# Sus scrofa mitochondrial fission 1 protein (XP_020941922.1)

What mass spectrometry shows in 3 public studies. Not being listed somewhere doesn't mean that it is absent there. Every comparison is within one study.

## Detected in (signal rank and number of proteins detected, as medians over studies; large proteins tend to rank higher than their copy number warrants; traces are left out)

heart [rank 480 of 1300 (2 studies, 260 to 700)]
skeletal muscle (thigh) [rank 780 of 1700 (1 study)]
skeletal muscle (upper arm) [rank 810 of 1600 (1 study)]
skeletal muscle [rank 870 of 1800 (2 studies, 680 to 1100)]
muscle satellite cells [rank 1400 of 2700 (1 study)]